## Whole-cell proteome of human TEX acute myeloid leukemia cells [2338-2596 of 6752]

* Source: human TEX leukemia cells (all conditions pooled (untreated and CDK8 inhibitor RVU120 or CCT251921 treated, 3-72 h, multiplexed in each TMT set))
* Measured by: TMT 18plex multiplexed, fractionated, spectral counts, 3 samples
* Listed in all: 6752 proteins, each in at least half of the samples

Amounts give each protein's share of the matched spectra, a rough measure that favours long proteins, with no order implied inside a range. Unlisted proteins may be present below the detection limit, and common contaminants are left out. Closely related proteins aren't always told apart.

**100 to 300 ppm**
gene,protein name
ABRAXAS2,BRISC complex subunit Abraxas 2
ACTR10,Actin-related protein 10
ACTR1A,Alpha-centractin
ALDH1A2/ALDH1A1/ALDH2/…,Retinal dehydrogenase 2
ANKRD28,Serine/threonine-protein phosphatase 6 regulatory ankyrin repeat subunit A
ANKRD44,Serine/threonine-protein phosphatase 6 regulatory ankyrin repeat subunit B
ANKZF1,tRNA endonuclease ANKZF1
APOBEC3C,DNA dC->dU-editing enzyme APOBEC-3C
APRT,Adenine phosphoribosyltransferase
ARF5,ADP-ribosylation factor 5
ARHGAP9,Rho GTPase-activating protein 9
ARID1B,AT-rich interactive domain-containing protein 1B
ARID3C/ARID3A,AT-rich interactive domain-containing protein 3C
ARSB,Arylsulfatase B
ASPSCR1,Tether containing UBX domain for GLUT4
ATAD3B,ATPase family AAA domain-containing protein 3B
ATL2,Atlastin-2
ATP5MG,"ATP synthase F(0) complex subunit g, mitochondrial"
ATP6V1F,V-type proton ATPase subunit F
BPNT1,"3'(2'),5'-bisphosphate nucleotidase 1"
BRD3,Bromodomain-containing protein 3
CALCOCO2,Calcium-binding and coiled-coil domain-containing protein 2
CAPN7,Calpain-7
CARM1,Histone-arginine methyltransferase CARM1
CASC3,Protein CASC3
CCDC12,Coiled-coil domain-containing protein 12
CCZ1B/CCZ1,Vacuolar fusion protein CCZ1 homolog B
CD109,CD109 antigen
CD2BP2,CD2 antigen cytoplasmic tail-binding protein 2
CDC16,Cell division cycle protein 16 homolog
CDKAL1,Threonylcarbamoyladenosine tRNA methylthiotransferase
CEP131,Centrosomal protein of 131 kDa
CGGBP1,CGG triplet repeat-binding protein 1
CHAF1B,Chromatin assembly factor 1 subunit B
CHP1,Calcineurin B homologous protein 1
CNOT10,CCR4-NOT transcription complex subunit 10
CNPY2,Protein canopy homolog 2
COG3,Conserved oligomeric Golgi complex subunit 3
COG4,Conserved oligomeric Golgi complex subunit 4
COG5,Conserved oligomeric Golgi complex subunit 5
CPNE1,Copine-1
CSTF2,Cleavage stimulation factor subunit 2
CTNND1,Catenin delta-1
CTSA,Lysosomal protective protein
CTSW,Cathepsin W
CYB5B,Cytochrome b5 type B
CYB5R1,NADH-cytochrome b5 reductase 1
CYCS,Cytochrome c
CYP51A1,Lanosterol 14-alpha demethylase
CYTIP/SNX27,Cytohesin-interacting protein
DDI2/DDI1,Protein DDI1 homolog 2
DENND4C,DENN domain-containing protein 4C
DFFA,DNA fragmentation factor subunit alpha
DHCR24,Delta(24)-sterol reductase
DHRS4L1/DHRS4L2/DHRS4,Putative dehydrogenase/reductase SDR family member 4-like 1
DIS3L2,DIS3-like exonuclease 2
DNAJC10,DnaJ homolog subfamily C member 10
DRG2,Developmentally-regulated GTP-binding protein 2
ECHDC1,Ethylmalonyl-CoA decarboxylase
EDC3,Enhancer of mRNA-decapping protein 3
EFR3A,Protein EFR3 homolog A
EIF4G3,Eukaryotic translation initiation factor 4 gamma 3
ELMO2,Engulfment and cell motility protein 2
ELOB,Elongin-B
ELP2,Elongator complex protein 2
EMD,Emerin
ESF1,ESF1 homolog
EXOSC2,Exosome complex component RRP4
FADS2,Acyl-CoA 6-desaturase
FAM107B,Protein FAM107B
FASTKD5,"FAST kinase domain-containing protein 5, mitochondrial"
FIBP,Acidic fibroblast growth factor intracellular-binding protein
FRYL,Protein furry homolog-like
FUCA1,Tissue alpha-L-fucosidase
FUT8,"Alpha-(1,6)-fucosyltransferase"
GCDH,"Glutaryl-CoA dehydrogenase, mitochondrial"
GFM2,"Ribosome-releasing factor 2, mitochondrial"
GHITM,Growth hormone-inducible transmembrane protein
GIT1,ARF GTPase-activating protein GIT1
GNL3L,Guanine nucleotide-binding protein-like 3-like protein
GPD1L,Glycerol-3-phosphate dehydrogenase 1-like protein
GPKOW,G-patch domain and KOW motifs-containing protein
GTF2B,Transcription initiation factor IIB
GTPBP10,GTP-binding protein 10
GYG1,Glycogenin-1
H2AZ1/H2AZ2,Histone H2A.Z
HACL1,2-hydroxyacyl-CoA lyase 1
HAUS4,HAUS augmin-like complex subunit 4
HIP1R,Huntingtin-interacting protein 1-related protein
HLA-C,"HLA class I histocompatibility antigen, C alpha chain"
HMGN5,High mobility group nucleosome-binding domain-containing protein 5
HSPA14,Heat shock 70 kDa protein 14
IDI1/IDI2,Isopentenyl-diphosphate Delta-isomerase 1
IGBP1,Immunoglobulin-binding protein 1
IKBIP,Inhibitor of nuclear factor kappa-B kinase-interacting protein
INF2,Inverted formin-2
INTS2,Integrator complex subunit 2
IRF2BPL,Probable E3 ubiquitin-protein ligase IRF2BPL
IRGQ,Immunity-related GTPase family Q protein
JPT1,Jupiter microtubule associated homolog 1
JUP,Junction plakoglobin
KAT7,Histone acetyltransferase KAT7
KATNA1,Katanin p60 ATPase-containing subunit A1
KPNA6,Importin subunit alpha-7
LAMP2,Lysosome-associated membrane glycoprotein 2
LANCL2,LanC-like protein 2
LPXN,Leupaxin
LRCH4,Leucine-rich repeat and calponin homology domain-containing protein 4
LUC7L,Putative RNA-binding protein Luc7-like 1
LUZP1,Leucine zipper protein 1
MED24,Mediator of RNA polymerase II transcription subunit 24
MIX23,Protein MIX23
MLH1,DNA mismatch repair protein Mlh1
MLLT1,Protein ENL
MPP1,55 kDa erythrocyte membrane protein
MRPL13,Large ribosomal subunit protein uL13m
MRPL17,Large ribosomal subunit protein bL17m
MRPL50,Large ribosomal subunit protein mL50
MRPS7,Small ribosomal subunit protein uS7m
MSI1/MSI2,RNA-binding protein Musashi homolog 1
MT-CO2,Cytochrome c oxidase subunit 2
MTHFD2,"Bifunctional methylenetetrahydrofolate dehydrogenase/cyclohydrolase, mitochondrial"
MTPN,Myotrophin
NACC1,Nucleus accumbens-associated protein 1
NAGK,N-acetyl-D-glucosamine kinase
NCOR2,Nuclear receptor corepressor 2
NDUFA8,NADH dehydrogenase [ubiquinone] 1 alpha subcomplex subunit 8
NDUFB8,"NADH dehydrogenase [ubiquinone] 1 beta subcomplex subunit 8, mitochondrial"
NDUFS7,"NADH dehydrogenase [ubiquinone] iron-sulfur protein 7, mitochondrial"
NELFA,Negative elongation factor A
NFATC1/NFATC2/NFATC4,"Nuclear factor of activated T-cells, cytoplasmic 1"
NFKB2,Nuclear factor NF-kappa-B p100 subunit
NFS1,Cysteine desulfurase
NGDN,Neuroguidin
NGLY1,Peptide-N(4)-(N-acetyl-beta-glucosaminyl)asparagine amidase
NHLRC2,NHL repeat-containing protein 2
NIBAN1,Protein Niban 1
NSMAF,Protein FAN
NSMCE1,Non-structural maintenance of chromosomes element 1 homolog
NT5C3A,Cytosolic 5'-nucleotidase 3A
NUDCD1,NudC domain-containing protein 1
NUDT3,Diphosphoinositol polyphosphate phosphohydrolase 1
NUP62,Nuclear pore glycoprotein p62
OAS3,2'-5'-oligoadenylate synthase 3
ORC3,Origin recognition complex subunit 3
OSBPL6/OSBPL3,Oxysterol-binding protein-related protein 6
PARP10,Protein mono-ADP-ribosyltransferase PARP10
PARP14,Protein mono-ADP-ribosyltransferase PARP14
PARVG,Gamma-parvin
PAXX,Protein PAXX
PCIF1,mRNA (2'-O-methyladenosine-N(6)-)-methyltransferase
PCNT,Pericentrin
PDK1,"[Pyruvate dehydrogenase (acetyl-transferring)] kinase isozyme 1, mitochondrial"
PDXK,Pyridoxal kinase
PDZD8,PDZ domain-containing protein 8
PEX19,Peroxisomal biogenesis factor 19
PFDN1,Prefoldin subunit 1
PFDN4,Prefoldin subunit 4
PIK3CG,"Phosphatidylinositol 4,5-bisphosphate 3-kinase catalytic subunit gamma isoform"
PMS2P1/PMS2/PMS2P3/…,Putative postmeiotic segregation increased 2-like protein 1
PMVK,Phosphomevalonate kinase
PPFIA2/PPFIA4/PPFIA1,Liprin-alpha-2
PPIG,Peptidyl-prolyl cis-trans isomerase G
PPIL3,Peptidyl-prolyl cis-trans isomerase-like 3
PPP1R21,Protein phosphatase 1 regulatory subunit 21
PPP3CA,Protein phosphatase 3 catalytic subunit alpha
PRCP,Lysosomal Pro-X carboxypeptidase
PREX1,"Phosphatidylinositol 3,4,5-trisphosphate-dependent Rac exchanger 1 protein"
PRIM1,DNA primase small subunit
PRMT3,Protein arginine N-methyltransferase 3
PRPF38B,Pre-mRNA-splicing factor 38B
PSMB8,Proteasome subunit beta type-8
PSME3IP1,PSME3-interacting protein
PSMG1,Proteasome assembly chaperone 1
PSMG2,Proteasome assembly chaperone 2
PTGS1,Prostaglandin G/H synthase 1
QDPR,Dihydropteridine reductase
RAB35,Ras-related protein Rab-35
RALGAPB,Ral GTPase-activating protein subunit beta
RBBP5,Retinoblastoma-binding protein 5
RBM5,RNA-binding protein 5
RCN1,Reticulocalbin-1
RFTN1/RFTN2,Raftlin
RFX5,DNA-binding protein RFX5
RP2,Protein XRP2
RPA2,Replication protein A 32 kDa subunit
RPL37AP8/RPL37A,Putative ribosomal protein eL43-like
RPL7L1,Ribosomal protein uL30-like
RPP30,Ribonuclease P protein subunit p30
RPRD1B,Regulation of nuclear pre-mRNA domain-containing protein 1B
RPS6KA4,Ribosomal protein S6 kinase alpha-4
RPS6KA5,Ribosomal protein S6 kinase alpha-5
SARS1,"Serine--tRNA ligase, cytoplasmic"
SASH3,SAM and SH3 domain-containing protein 3
SATB1/SATB2,DNA-binding protein SATB1
SCAF4,SR-related and CTD-associated factor 4
SCAF8,SR-related and CTD-associated factor 8
SEC62,Translocation protein SEC62
SHMT1,"Serine hydroxymethyltransferase, cytosolic"
SLC12A5/SLC12A6/SLC12A4,Solute carrier family 12 member 5
SLC25A1,"Tricarboxylate transport protein, mitochondrial"
SMG6,Telomerase-binding protein EST1A
SMS,Spermine synthase
SNRPD3,Small nuclear ribonucleoprotein Sm D3
SNU13,NHP2-like protein 1
SPG21,Maspardin
SRCAP,Helicase SRCAP
SRSF11,Serine/arginine-rich splicing factor 11
STAG1,Cohesin subunit SA-1
STAM,Signal transducing adapter molecule 1
STIM1,Stromal interaction molecule 1
STK32C,Serine/threonine-protein kinase 32C
STON2,Stonin-2
STT3B,Dolichyl-diphosphooligosaccharide--protein glycosyltransferase subunit STT3B
STUB1,E3 ubiquitin-protein ligase CHIP
TAOK1,Serine/threonine-protein kinase TAO1
TAPBP,Tapasin
TARDBP,TAR DNA-binding protein 43
TATDN1,Deoxyribonuclease TATDN1
TBRG4,FAST kinase domain-containing protein 4
THADA,tRNA (32-2'-O)-methyltransferase regulator THADA
THNSL1,Threonine synthase-like 1
THOC3,THO complex subunit 3
TIA1,Cytotoxic granule associated RNA binding protein TIA1
TM9SF4,Transmembrane 9 superfamily member 4
TMEM109,Voltage-gated monoatomic cation channel TMEM109
TMEM30B/TMEM30A,Cell cycle control protein 50B
TMX3,Protein disulfide-isomerase TMX3
TNPO2,Transportin-2
TOP3B,DNA topoisomerase 3-beta-1
TOR4A,Torsin-4A
TRIM21,E3 ubiquitin-protein ligase TRIM21
TRIP4,Activating signal cointegrator 1
TTC38,Tetratricopeptide repeat protein 38
TTI1,TELO2-interacting protein 1 homolog
TUBGCP4,Gamma-tubulin complex component 4
TUT1,Speckle targeted PIP5K1A-regulated poly(A) polymerase
TYK2,Non-receptor tyrosine-protein kinase TYK2
UBAP2,Ubiquitin-associated protein 2
USP11,Ubiquitin carboxyl-terminal hydrolase 11
VANGL2/TPX2,Vang-like protein 2
VARS2,"Valine--tRNA ligase, mitochondrial"
VPS13A,Intermembrane lipid transfer protein VPS13A
VPS16,Vacuolar protein sorting-associated protein 16 homolog
VPS36,Vacuolar protein-sorting-associated protein 36
VPS4A,Vacuolar protein sorting-associated protein 4A
VPS51,Vacuolar protein sorting-associated protein 51 homolog
VSIR,V-type immunoglobulin domain-containing suppressor of T-cell activation
WDFY1,WD repeat and FYVE domain-containing protein 1
WDR5,WD repeat-containing protein 5
WDR82,WD repeat-containing protein 82
WDR91,WD repeat-containing protein 91
YBX3,Y-box-binding protein 3
YME1L1,ATP-dependent zinc metalloprotease YME1L1
ZC3H7B,Zinc finger CCCH domain-containing protein 7B
ZFYVE1,Zinc finger FYVE domain-containing protein 1
ZMYM2,Zinc finger MYM-type protein 2
ZMYND8,MYND-type zinc finger-containing chromatin reader ZMYND8
ZNF609,Zinc finger protein 609